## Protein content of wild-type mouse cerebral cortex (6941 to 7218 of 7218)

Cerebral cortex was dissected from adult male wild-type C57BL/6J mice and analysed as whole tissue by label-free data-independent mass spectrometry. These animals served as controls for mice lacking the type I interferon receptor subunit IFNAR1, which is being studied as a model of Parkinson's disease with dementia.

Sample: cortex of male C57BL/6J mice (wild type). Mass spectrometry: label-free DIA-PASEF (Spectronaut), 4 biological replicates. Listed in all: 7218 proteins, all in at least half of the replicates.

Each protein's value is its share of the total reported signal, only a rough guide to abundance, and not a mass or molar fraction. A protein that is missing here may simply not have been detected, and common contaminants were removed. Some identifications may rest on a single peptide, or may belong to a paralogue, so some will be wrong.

* Rgs19 (Regulator of G-protein signaling 19) [5.1 ppm, detected in 3 of 4]
* Sh3rf3 (E3 ubiquitin-protein ligase SH3RF3) [5.1 ppm]
* Ifi35 (Interferon-induced 35 kDa protein homolog) [5.1 ppm, detected in 2 of 4]
* Pnpla7 (Patatin-like phospholipase domain-containing protein 7) [5.1 ppm, detected in 3 of 4]
* Dsp (Desmoplakin) [5.1 ppm, detected in 3 of 4]
* Xylt1 (Xylosyltransferase 1) [5 ppm, detected in 2 of 4]
* Thap11 (THAP domain-containing protein 11) [5 ppm, detected in 3 of 4]
* Tmem145 (Transmembrane protein 145) [5 ppm, detected in 3 of 4]
* Mknk1 (MAP kinase-interacting serine/threonine-protein kinase 1) [5 ppm]
* Ap5z1 (AP-5 complex subunit zeta-1) [5 ppm]
* Mocs1 (Molybdenum cofactor biosynthesis protein 1) [5 ppm, detected in 3 of 4]
* B3GNT2 (N-acetyllactosaminide beta-1,3-N-acetylglucosaminyltransferase 2) [4.9 ppm, detected in 2 of 4]
* Rbfox1 (RNA binding protein fox-1 homolog 1) [4.9 ppm, detected in 2 of 4]
* Tnrc6b (Trinucleotide repeat-containing gene 6B protein) [4.9 ppm]
* Rfc2 (Replication factor C subunit 2) [4.9 ppm, detected in 2 of 4]
* Tmem231 (Transmembrane protein 231) [4.8 ppm, detected in 3 of 4]
* Pwp1 (Periodic tryptophan protein 1 homolog) [4.8 ppm, detected in 2 of 4]
* Mettl1 (tRNA (guanine-N(7)-)-methyltransferase) [4.8 ppm, detected in 3 of 4]
* Ghdc (GH3 domain-containing protein) [4.8 ppm, detected in 2 of 4]
* Dennd4c (DENN domain-containing protein 4C) [4.8 ppm]
* Lrrc24 (Leucine-rich repeat-containing protein 24) [4.8 ppm, detected in 3 of 4]
* Vangl2 (Vang-like protein 2) [4.8 ppm]
* Ormdl3 (ORM1-like protein 3) [4.8 ppm, detected in 3 of 4]
* Abcb11 (Bile salt export pump) [4.7 ppm, detected in 2 of 4]
* Igfbp5 (Insulin-like growth factor-binding protein 5) [4.7 ppm, detected in 2 of 4]
* Tasor (Protein TASOR) [4.7 ppm, detected in 2 of 4]
* Leprot (Leptin receptor gene-related protein) [4.7 ppm, detected in 3 of 4]
* Kank2 (KN motif and ankyrin repeat domain-containing protein 2) [4.7 ppm, detected in 2 of 4]
* Fgd4 (FYVE, RhoGEF and PH domain-containing protein 4) [4.7 ppm]
* Trpc4 (Short transient receptor potential channel 4) [4.7 ppm]
* Spats2 (Spermatogenesis-associated serine-rich protein 2) [4.7 ppm, detected in 3 of 4]
* Maco1 (Macoilin) [4.7 ppm, detected in 2 of 4]
* Slc30a10 (Calcium/manganese antiporter SLC30A10) [4.7 ppm]
* Pald1 (Paladin) [4.7 ppm]
* Phospho2 (Pyridoxal phosphate phosphatase PHOSPHO2) [4.6 ppm, detected in 2 of 4]
* Rnf115 (E3 ubiquitin-protein ligase RNF115) [4.6 ppm]
* Pkn2 (Serine/threonine-protein kinase N2) [4.6 ppm]
* Timm17b (Mitochondrial import inner membrane translocase subunit Tim17-B) [4.6 ppm, detected in 2 of 4]
* Endou (Uridylate-specific endoribonuclease) [4.6 ppm]
* Cfi (Complement factor I) [4.6 ppm, detected in 2 of 4]
* Tdp1 (Tyrosyl-DNA phosphodiesterase 1) [4.5 ppm, detected in 3 of 4]
* Gpn1 (GPN-loop GTPase 1) [4.5 ppm, detected in 3 of 4]
* Ints14 (Integrator complex subunit 14) [4.5 ppm, detected in 3 of 4]
* Gpat4 (Glycerol-3-phosphate acyltransferase 4) [4.5 ppm]
* Dhx32 (Putative pre-mRNA-splicing factor ATP-dependent RNA helicase DHX32) [4.5 ppm, detected in 2 of 4]
* Evi2a (Protein EVI2A) [4.5 ppm, detected in 2 of 4]
* Tmlhe (Trimethyllysine dioxygenase, mitochondrial) [4.5 ppm, detected in 2 of 4]
* Man1b1 (Endoplasmic reticulum mannosyl-oligosaccharide 1,2-alpha-mannosidase) [4.5 ppm]
* Dzip3 (E3 ubiquitin-protein ligase DZIP3) [4.5 ppm, detected in 3 of 4]
* Crabp1 (Cellular retinoic acid-binding protein 1) [4.4 ppm, detected in 2 of 4]
* Tmem50a (Transmembrane protein 50A) [4.4 ppm, detected in 3 of 4]
* Cbx6 (Chromobox protein homolog 6) [4.4 ppm, detected in 3 of 4]
* Ugcg (Ceramide glucosyltransferase) [4.4 ppm]
* Trh (Pro-thyrotropin-releasing hormone) [4.4 ppm, detected in 2 of 4]
* Pdcd2 (Programmed cell death protein 2) [4.4 ppm, detected in 3 of 4]
* F12 (Coagulation factor XII) [4.4 ppm, detected in 3 of 4]
* Stn1 (CST complex subunit STN1) [4.3 ppm]
* Rrp12 (RRP12-like protein) [4.3 ppm]
* Pde11a (Dual 3',5'-cyclic-AMP and -GMP phosphodiesterase 11A) [4.3 ppm, detected in 2 of 4]
* Lratd1 (Protein LRATD1) [4.3 ppm, detected in 2 of 4]
* B3galt6 (Beta-1,3-galactosyltransferase 6) [4.3 ppm, detected in 2 of 4]
* Cmss1 (Protein CMSS1) [4.3 ppm, detected in 3 of 4]
* Noc2l (Isoform of Q9WV70, Nucleolar complex protein 2 homolog) [4.3 ppm]
* Rpusd3 (Mitochondrial mRNA pseudouridine synthase Rpusd3) [4.3 ppm, detected in 3 of 4]
* Foxk2 (Forkhead box protein K2) [4.2 ppm]
* Gbp2 (Guanylate-binding protein 2) [4.2 ppm, detected in 3 of 4]
* Tmem130 (Transmembrane protein 130) [4.2 ppm]
* Klhdc4 (Kelch domain-containing protein 4) [4.2 ppm, detected in 3 of 4]
* Xylb (Xylulose kinase) [4.2 ppm, detected in 2 of 4]
* Ints5 (Integrator complex subunit 5) [4.2 ppm]
* Akr1c18 (Aldo-keto reductase family 1 member C18) [4.1 ppm, detected in 2 of 4]
* Vstm2a (V-set and transmembrane domain-containing protein 2A) [4.1 ppm]
* Fibcd1 (Fibrinogen C domain-containing protein 1) [4.1 ppm, detected in 2 of 4]
* Supt7l (STAGA complex 65 subunit gamma) [4.1 ppm]
* Ulk1 (Serine/threonine-protein kinase ULK1) [4.1 ppm]
* Dcn (Decorin) [4 ppm, detected in 2 of 4]
* Tfb1m (Dimethyladenosine transferase 1, mitochondrial) [4 ppm]
* Setd1a (Histone-lysine N-methyltransferase SETD1A) [4 ppm, detected in 3 of 4]
* Neu3 (Sialidase-3) [4 ppm, detected in 2 of 4]
* Ift172 (Intraflagellar transport protein 172 homolog) [4 ppm, detected in 3 of 4]
* Rnf181 (E3 ubiquitin-protein ligase RNF181) [4 ppm, detected in 2 of 4]
* Dlg5 (Disks large homolog 5) [3.9 ppm]
* Gpatch8 (G patch domain-containing protein 8) [3.9 ppm]
* Zfp37 (Zinc finger protein 37) [3.9 ppm, detected in 2 of 4]
* Flcn (Folliculin) [3.9 ppm, detected in 3 of 4]
* Tbc1d14 (TBC1 domain family member 14) [3.9 ppm, detected in 2 of 4]
* Bud23 (18S rRNA (guanine-N(7))-methyltransferase) [3.8 ppm]
* Fam114a1 (Protein Noxp20) [3.8 ppm]
* Fgd6 (FYVE, RhoGEF and PH domain-containing protein 6) [3.8 ppm, detected in 3 of 4]
* Lrrc41 (Leucine-rich repeat-containing protein 41) [3.7 ppm, detected in 3 of 4]
* Cd59a (CD59A glycoprotein) [3.7 ppm, detected in 3 of 4]
* Kctd3 (BTB/POZ domain-containing protein KCTD3) [3.7 ppm, detected in 3 of 4]
* Kcnk4 (Potassium channel subfamily K member 4) [3.7 ppm]
* Prag1 (Inactive tyrosine-protein kinase PRAG1) [3.7 ppm, detected in 2 of 4]
* Nos3 (Nitric oxide synthase 3) [3.7 ppm, detected in 2 of 4]
* Chrnb2 (Neuronal acetylcholine receptor subunit beta-2) [3.7 ppm, detected in 2 of 4]
* Dipk1b (Divergent protein kinase domain 1B) [3.7 ppm, detected in 2 of 4]
* Pycard (Apoptosis-associated speck-like protein containing a CARD) [3.6 ppm, detected in 2 of 4]
* Chka (Choline kinase alpha) [3.6 ppm, detected in 3 of 4]
* Lsg1 (Large subunit GTPase 1 homolog) [3.6 ppm, detected in 2 of 4]
* Khnyn (Protein KHNYN) [3.6 ppm, detected in 2 of 4]
* Plppr1 (Phospholipid phosphatase-related protein type 1) [3.6 ppm, detected in 3 of 4]
* Igha (Isoform of A0A0A6YXW6, Immunoglobulin heavy constant alpha) [3.6 ppm, detected in 2 of 4]
* Sugct (Succinyl-CoA:glutarate CoA-transferase) [3.6 ppm, detected in 3 of 4]
* Parm1 (Prostate androgen-regulated mucin-like protein 1 homolog) [3.6 ppm, detected in 2 of 4]
* Wipi1 (WD repeat domain phosphoinositide-interacting protein 1) [3.5 ppm]
* Wapl (Wings apart-like protein homolog) [3.5 ppm, detected in 3 of 4]
* Gtf2f1 (General transcription factor IIF subunit 1) [3.5 ppm, detected in 3 of 4]
* Lrrc10b (Leucine-rich repeat-containing 10B) [3.5 ppm]
* Chmp1a (Charged multivesicular body protein 1a) [3.5 ppm, detected in 2 of 4]
* Ciao2a (Cytosolic iron-sulfur assembly component 2A) [3.5 ppm, detected in 2 of 4]
* Rbm45 (RNA-binding protein 45) [3.5 ppm, detected in 3 of 4]
* Med15 (Mediator of RNA polymerase II transcription subunit 15) [3.4 ppm, detected in 2 of 4]
* Maged2 (Maged2 protein) [3.4 ppm, detected in 2 of 4]
* Map3k20 (Mitogen-activated protein kinase kinase kinase 20) [3.4 ppm, detected in 3 of 4]
* Nxph1 (Neurexophilin-1) [3.4 ppm, detected in 2 of 4]
* Rbm7 (RNA-binding protein 7) [3.4 ppm, detected in 2 of 4]
* Bloc1s5 (Biogenesis of lysosome-related organelles complex 1 subunit 5) [3.4 ppm, detected in 2 of 4]
* Sowaha (Ankyrin repeat domain-containing protein SOWAHA) [3.3 ppm, detected in 2 of 4]
* Mup10 (Major urinary protein 10) [3.3 ppm, detected in 2 of 4]
* Tmem129 (E3 ubiquitin-protein ligase TM129) [3.3 ppm, detected in 2 of 4]
* Parp12 (Protein mono-ADP-ribosyltransferase PARP12) [3.3 ppm, detected in 2 of 4]
* Tmem108 (Transmembrane protein 108) [3.3 ppm, detected in 2 of 4]
* Znf800 (Zinc finger protein 800) [3.2 ppm, detected in 3 of 4]
* Klhl2 (Kelch-like protein 2) [3.2 ppm, detected in 2 of 4]
* Wdfy2 (WD repeat and FYVE domain-containing protein 2) [3.2 ppm, detected in 2 of 4]
* Entpd6 (Ectonucleoside triphosphate diphosphohydrolase 6) [3.2 ppm, detected in 2 of 4]
* Zfp512b (Isoform of Q6PHP4, Zinc finger protein 512B) [3.2 ppm, detected in 2 of 4]
* Coprs (Coordinator of PRMT5 and differentiation stimulator) [3.2 ppm]
* Rbm24/Rbm38 (RNA-binding protein 24) [3.2 ppm, detected in 2 of 4]
* Rrp7a (Ribosomal RNA-processing protein 7 homolog A) [3.2 ppm, detected in 3 of 4]
* Fat1 (Isoform of A0A1L1SQU7, FAT atypical cadherin 1) [3.2 ppm, detected in 3 of 4]
* Pold2 (DNA polymerase delta subunit 2) [3.2 ppm, detected in 2 of 4]
* Slc13a3 (Na(+)/dicarboxylate cotransporter 3) [3.2 ppm, detected in 2 of 4]
* Man2b2 (Epididymis-specific alpha-mannosidase) [3.1 ppm]
* Slc7a6os (Probable RNA polymerase II nuclear localization protein SLC7A6OS) [3.1 ppm, detected in 3 of 4]
* Serpinf1 (Pigment epithelium-derived factor) [3.1 ppm, detected in 3 of 4]
* Vezf1 (Vascular endothelial zinc finger 1) [3.1 ppm, detected in 2 of 4]
* Oard1 (ADP-ribose glycohydrolase OARD1) [3.1 ppm, detected in 3 of 4]
* Igsf11 (Immunoglobulin superfamily member 11) [3 ppm, detected in 3 of 4]
* Krt18 (Keratin, type I cytoskeletal 18) [3 ppm, detected in 2 of 4]
* Cd109 (CD109 antigen) [3 ppm, detected in 2 of 4]
* Dnaaf5 (Dynein axonemal assembly factor 5) [3 ppm, detected in 3 of 4]
* Fbxo38 (F-box only protein 38) [3 ppm, detected in 2 of 4]
* Arhgap27 (Rho GTPase-activating protein 27) [3 ppm, detected in 2 of 4]
* Saal1 (Protein SAAL1) [3 ppm, detected in 2 of 4]
* Cyp4f14 (Leukotriene-B4 omega-hydroxylase 3) [3 ppm]
* Taf10 (Transcription initiation factor TFIID subunit 10) [3 ppm, detected in 3 of 4]
* Actr8 (Actin-related protein 8) [3 ppm, detected in 3 of 4]
* Usp54 (Ubiquitin carboxyl-terminal hydrolase 54) [2.9 ppm, detected in 2 of 4]
* Golim4 (Isoform of Q8BXA1, Golgi integral membrane protein 4) [2.9 ppm, detected in 3 of 4]
* Plxnb3 (Plexin-B3) [2.9 ppm, detected in 2 of 4]
* Q9DAY5 (UPF0669 protein C6orf120 homolog) [2.9 ppm, detected in 3 of 4]
* Myo16 (Unconventional myosin-XVI) [2.9 ppm, detected in 2 of 4]
* Grpel2 (GrpE protein homolog 2, mitochondrial) [2.8 ppm, detected in 3 of 4]
* Tnfaip3 (Tumor necrosis factor alpha-induced protein 3) [2.8 ppm, detected in 2 of 4]
* Spry4 (Protein sprouty homolog 4) [2.8 ppm, detected in 3 of 4]
* Ninj1 (Ninjurin-1) [2.8 ppm]
* Patl1 (Protein PAT1 homolog 1) [2.8 ppm, detected in 2 of 4]
* Slc35f3 (Solute carrier family 35 member F3) [2.8 ppm]
* Gstt2 (Glutathione S-transferase theta-2) [2.8 ppm, detected in 3 of 4]
* Cyb5d2 (Neuferricin) [2.8 ppm, detected in 2 of 4]
* Gga2 (ADP-ribosylation factor-binding protein GGA2) [2.7 ppm, detected in 2 of 4]
* Hdac3 (Histone deacetylase 3) [2.7 ppm, detected in 2 of 4]
* Uggt2 (UDP-glucose glycoprotein glucosyltransferase 2) [2.7 ppm, detected in 3 of 4]
* Gse1 (Genetic suppressor element 1) [2.7 ppm, detected in 2 of 4]
* Dab2 (Disabled homolog 2) [2.6 ppm, detected in 2 of 4]
* Pde7a (High affinity 3',5'-cyclic-AMP phosphodiesterase 7A) [2.6 ppm, detected in 2 of 4]
* Per1 (Period circadian protein homolog 1) [2.6 ppm, detected in 2 of 4]
* Fbln1 (Fibulin-1) [2.6 ppm, detected in 2 of 4]
* Scn4b (Sodium channel regulatory subunit beta-4) [2.6 ppm, detected in 2 of 4]
* Sema4g (Semaphorin-4G) [2.6 ppm, detected in 2 of 4]
* Htr1b (5-hydroxytryptamine receptor 1B) [2.5 ppm, detected in 3 of 4]
* Q8BGK9 (Uncharacterized protein C3orf18 homolog) [2.5 ppm, detected in 2 of 4]
* Tesk1 (Dual specificity testis-specific protein kinase 1) [2.5 ppm, detected in 2 of 4]
* Sdhaf3 (Succinate dehydrogenase assembly factor 3, mitochondrial) [2.5 ppm, detected in 2 of 4]
* Rdh12 (Retinol dehydrogenase 12) [2.5 ppm, detected in 3 of 4]
* Slc38a9 (Neutral amino acid transporter 9) [2.5 ppm, detected in 2 of 4]
* Asb3 (Ankyrin repeat and SOCS box protein 3) [2.4 ppm, detected in 2 of 4]
* Bod1l (Biorientation of chromosomes in cell division protein 1-like 1) [2.4 ppm, detected in 3 of 4]
* Pkd2 (Polycystin-2) [2.4 ppm, detected in 2 of 4]
* Dnajc30 (DnaJ homolog subfamily C member 30, mitochondrial) [2.4 ppm, detected in 2 of 4]
* Tmem67 (Meckelin) [2.4 ppm, detected in 2 of 4]
* Utp14a/Utp14b (U3 small nucleolar RNA-associated protein 14 homolog A) [2.3 ppm, detected in 2 of 4]
* Szrd1 (SUZ RNA-binding domain-containing) [2.3 ppm, detected in 2 of 4]
* Rfc3 (Replication factor C subunit 3) [2.3 ppm, detected in 2 of 4]
* Med4 (Mediator of RNA polymerase II transcription subunit 4) [2.3 ppm, detected in 2 of 4]
* Wdr3 (WD repeat-containing protein 3) [2.3 ppm, detected in 2 of 4]
* Spindoc (Spindlin interactor and repressor of chromatin-binding protein) [2.3 ppm, detected in 2 of 4]
* Zfp651 (Zinc finger protein 651) [2.3 ppm, detected in 2 of 4]
* Cntn5 (Contactin-5) [2.3 ppm, detected in 2 of 4]
* Peli1 (E3 ubiquitin-protein ligase pellino homolog 1) [2.2 ppm, detected in 2 of 4]
* Spire2 (Protein spire homolog 2) [2.2 ppm, detected in 3 of 4]
* Lrch1 (Leucine-rich repeat and calponin homology domain-containing protein 1) [2.2 ppm, detected in 2 of 4]
* Stk11ip (Serine/threonine-protein kinase 11-interacting protein) [2.2 ppm, detected in 2 of 4]
* Tcf4 (Transcription factor 4) [2.2 ppm, detected in 2 of 4]
* Tspan31 (Tetraspanin-31) [2.2 ppm, detected in 2 of 4]
* Rxra (Retinoic acid receptor RXR-alpha) [2.2 ppm, detected in 2 of 4]
* Virma (Protein virilizer homolog) [2.2 ppm, detected in 3 of 4]
* Tssc4 (U5 small nuclear ribonucleoprotein TSSC4) [2.2 ppm, detected in 2 of 4]
* Sap30bp (SAP30-binding protein) [2.1 ppm, detected in 2 of 4]
* Gbp6 (Guanylate-binding protein 6) [2.1 ppm]
* Nucks1 (Nuclear ubiquitous casein and cyclin-dependent kinase substrate 1) [2.1 ppm, detected in 3 of 4]
* Pop1 (Processing of 1, ribonuclease P/MRP family, (S. cerevisiae)) [2.1 ppm, detected in 2 of 4]
* Klhl26 (Kelch-like protein 26) [2.1 ppm, detected in 2 of 4]
* Crh (Corticoliberin) [2.1 ppm, detected in 3 of 4]
* Pon3 (Serum paraoxonase/lactonase 3) [2.1 ppm, detected in 2 of 4]
* Enho (Adropin) [2 ppm, detected in 3 of 4]
* Zmiz1 (Zinc finger MIZ domain-containing protein 1) [2 ppm, detected in 2 of 4]
* Pacc1 (Proton-activated chloride channel) [2 ppm, detected in 2 of 4]
* Ints7 (Integrator complex subunit 7) [2 ppm, detected in 2 of 4]
* Kctd7 (BTB/POZ domain-containing protein KCTD7) [2 ppm, detected in 2 of 4]
* Kctd1 (Isoform of Q5M956, BTB/POZ domain-containing protein KCTD1) [2 ppm, detected in 2 of 4]
* Npr1 (Atrial natriuretic peptide receptor 1) [2 ppm, detected in 2 of 4]
* H2bc14/H2bc18 (Histone H2B type 1-M) [2 ppm, detected in 3 of 4]
* Katnip (Katanin-interacting protein) [1.9 ppm, detected in 2 of 4]
* Folr1 (Folate receptor alpha) [1.9 ppm, detected in 2 of 4]
* Mphosph8 (M-phase phosphoprotein 8) [1.9 ppm, detected in 2 of 4]
* Mgat5 (Alpha-1,6-mannosylglycoprotein 6-beta-N-acetylglucosaminyltransferase A) [1.8 ppm, detected in 2 of 4]
* Dvl3 (Segment polarity protein dishevelled homolog DVL-3) [1.8 ppm, detected in 2 of 4]
* Kcnj2 (Inward rectifier potassium channel 2) [1.8 ppm, detected in 2 of 4]
* Fam104a (Family with sequence similarity 104, member A) [1.8 ppm, detected in 3 of 4]
* Ano6 (Anoctamin-6) [1.8 ppm, detected in 2 of 4]
* Smarcad1 (SWI/SNF-related matrix-associated actin-dependent regulator of chromatin subfamily A containing DEAD/H box 1) [1.8 ppm, detected in 3 of 4]
* Heatr1 (HEAT repeat-containing 1) [1.7 ppm, detected in 3 of 4]
* Nol9 (Polynucleotide 5'-hydroxyl-kinase NOL9) [1.7 ppm, detected in 2 of 4]
* Tmbim6 (Bax inhibitor 1) [1.7 ppm, detected in 3 of 4]
* Znf280c (Zinc finger protein 280C) [1.7 ppm, detected in 2 of 4]
* Doc2b (Double C2-like domain-containing protein beta) [1.6 ppm, detected in 2 of 4]
* Bicd1 (Protein bicaudal D homolog 1) [1.6 ppm, detected in 2 of 4]
* Ccdc28b (Coiled-coil domain-containing protein 28B) [1.6 ppm, detected in 2 of 4]
* Senp7 (Sentrin-specific protease 7) [1.6 ppm, detected in 2 of 4]
* Sap130 (Histone deacetylase complex subunit SAP130) [1.6 ppm, detected in 2 of 4]
* Ada (Adenosine deaminase) [1.6 ppm, detected in 2 of 4]
* Notch1 (Neurogenic locus notch homolog protein 1) [1.5 ppm, detected in 2 of 4]
* Srxn1 (Sulfiredoxin-1) [1.5 ppm, detected in 2 of 4]
* Etfrf1 (Electron transfer flavoprotein regulatory factor 1) [1.5 ppm, detected in 2 of 4]
* Tmem278 (Transmembrane protein 278) [1.5 ppm, detected in 2 of 4]
* Kpna2 (Importin subunit alpha-1) [1.5 ppm, detected in 2 of 4]
* Syt4 (Synaptotagmin-4) [1.5 ppm, detected in 2 of 4]
* Rhof (Rho-related GTP-binding protein RhoF) [1.5 ppm, detected in 2 of 4]
* Ifngr1 (Interferon gamma receptor 1) [1.4 ppm, detected in 2 of 4]
* Mroh1 (Maestro heat-like repeat-containing protein family member 1) [1.4 ppm, detected in 3 of 4]
* Eif1b (Eukaryotic translation initiation factor 1b) [1.4 ppm, detected in 2 of 4]
* Heatr6 (HEAT repeat-containing protein 6) [1.4 ppm, detected in 3 of 4]
* Vma12 (Vacuolar ATPase assembly protein VMA12) [1.4 ppm, detected in 2 of 4]
* Cibar1 (CBY1-interacting BAR domain-containing protein 1) [1.4 ppm, detected in 2 of 4]
* Afap1l2 (Actin filament-associated protein 1-like 2) [1.3 ppm, detected in 3 of 4]
* Rfc5 (Replication factor C subunit 5) [1.3 ppm, detected in 3 of 4]
* Slit1 (Isoform of Q80TR4, Slit homolog 1 protein) [1.3 ppm, detected in 2 of 4]
* Gemin2 (Gem-associated protein 2) [1.3 ppm, detected in 2 of 4]
* Cep68 (Centrosomal protein of 68 kDa) [1.2 ppm, detected in 2 of 4]
* Rsrc1 (Serine/Arginine-related protein 53) [1.2 ppm, detected in 2 of 4]
* Agmo (Alkylglycerol monooxygenase) [1.2 ppm, detected in 2 of 4]
* N4bp3 (NEDD4-binding protein 3) [1.2 ppm, detected in 3 of 4]
* Senp8 (Sentrin-specific protease 8) [1.2 ppm, detected in 2 of 4]
* Synpo2 (Synaptopodin-2) [1.2 ppm, detected in 2 of 4]
* Pdzd2 (PDZ domain-containing 2) [1.1 ppm, detected in 2 of 4]
* Kcnip1 (A-type potassium channel modulatory protein KCNIP1) [1.1 ppm, detected in 3 of 4]
* Ormdl1 (ORM1-like protein 1) [1 ppm, detected in 2 of 4]
* Dnaaf10 (Dynein axonemal assembly factor 10) [1 ppm, detected in 2 of 4]
* Ppp2r1b (Serine/threonine-protein phosphatase 2A 65 kDa regulatory subunit A beta isoform) [0.97 ppm, detected in 2 of 4]
* Tfdp1 (Transcription factor Dp-1) [0.94 ppm, detected in 2 of 4]
* Dock8 (Dedicator of cytokinesis protein 8) [0.93 ppm, detected in 2 of 4]
* Sgk2 (Serine/threonine-protein kinase Sgk2) [0.89 ppm, detected in 2 of 4]
* Wdr4 (tRNA (guanine-N(7)-)-methyltransferase non-catalytic subunit WDR4) [0.84 ppm, detected in 2 of 4]
* Q8BN57 (Protein C3orf33 homolog) [0.82 ppm, detected in 2 of 4]
* Trim37 (E3 ubiquitin-protein ligase TRIM37) [0.73 ppm, detected in 2 of 4]
* Trmt9b (Probable tRNA methyltransferase 9B) [0.72 ppm, detected in 2 of 4]
* Gpatch11 (G patch domain-containing protein 11) [0.66 ppm, detected in 2 of 4]
* Tro (Isoform of Q6DIC6, Trophinin) [0.65 ppm, detected in 2 of 4]
* Arhgap31 (Rho GTPase-activating protein 31) [0.53 ppm, detected in 2 of 4]
* Serhl (Serine hydrolase-like protein) [0.53 ppm, detected in 2 of 4]
* Znf830 (Zinc finger protein 830) [0.52 ppm, detected in 2 of 4]
* Kcnf1 (Voltage-gated potassium channel regulatory subunit KCNF1) [0.42 ppm, detected in 2 of 4]
* Akap11 (A kinase (PRKA) anchor protein 11) [0.41 ppm, detected in 2 of 4]
* Mphosph10 (U3 small nucleolar ribonucleoprotein protein MPP10) [0.4 ppm, detected in 2 of 4]
* Zc3h11a (Zinc finger CCCH domain-containing protein 11A) [0.15 ppm, detected in 2 of 4]